A0A287FX66 (Uncharacterized protein), Hordeum vulgare

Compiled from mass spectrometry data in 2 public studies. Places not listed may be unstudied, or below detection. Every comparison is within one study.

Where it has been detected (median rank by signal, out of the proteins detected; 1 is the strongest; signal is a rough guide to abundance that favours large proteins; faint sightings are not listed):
- root tip	no. 87 of 3900 (1 study)
- shoot	no. 300 of 1800 (1 study)
- root	no. 370 of 1900 (1 study)

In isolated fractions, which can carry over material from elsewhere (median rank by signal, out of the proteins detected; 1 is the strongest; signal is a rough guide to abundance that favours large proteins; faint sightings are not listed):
- root tip, chromosome-depleted fraction	no. 190 of 4200 (1 study)
- root tip, chromosomes	no. 270 of 3400 (1 study)